== PF3D7_1449100, CLASP domain-containing protein, putative in Plasmodium falciparum [Q8IKY3] ==

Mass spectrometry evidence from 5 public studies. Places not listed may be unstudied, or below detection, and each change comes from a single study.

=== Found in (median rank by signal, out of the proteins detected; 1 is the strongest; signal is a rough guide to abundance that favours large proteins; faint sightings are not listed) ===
* cultured cells [no. 1100 of 4100 (1 study)]
* gametocytes [no. 1300 of 4300 (1 study)]
* stage V gametocytes [no. 1400 of 2300 (1 study)]
* asexual blood stage (Plasmodium falciparum with Homo sapiens) [no. 4000 of 5900 (1 study)]

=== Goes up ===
* Plasmodium falciparum parasites in cultured human red blood cells, whole cell lysate | GID1 knockout vs wild type | 1.7× (n=5)
* Plasmodium falciparum parasites in cultured human red blood cells, whole cell lysate | GID2 knockout vs wild type | 1.8× (n=5)

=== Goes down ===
* Plasmodium falciparum gametocytes in cultured human red blood cells | GD1 knockout vs wild type, day 3 | 1.6× (n=5)
* Plasmodium falciparum gametocytes in cultured human red blood cells | GD1 knockout vs wild type, day 5 | 2× (n=5)
* Plasmodium falciparum IGP2 gametocytes in cultured human red blood cells | DPL deletion vs wild type, day 6 | 1.5× (n=4)

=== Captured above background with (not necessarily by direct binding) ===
* streptavidin pull-downs from Plasmodium falciparum PfPhIL1-BirA-GFP blood-stage parasites vs streptavidin pull-downs from Plasmodium falciparum 3D7 blood-stage parasites | PhIL1-BirA-GFP with biotin vs wild-type 3D7 with biotin | 6.9× (n=2)
* streptavidin pull-downs from Plasmodium falciparum PfPhIL1-BirA-GFP blood-stage parasites, biotinylated peptide eluate vs streptavidin pull-downs from Plasmodium falciparum 3D7 blood-stage parasites, biotinylated peptide eluate | PhIL1-BirA-GFP with biotin vs wild-type 3D7 with biotin | 2.6× (n=2)
* streptavidin pull-downs from Plasmodium falciparum 3D7-iGP stage III gametocytes grown in human erythrocytes | SPM3-BirA*-GFP pull-down vs parental control pull-down | 4.3× (n=3)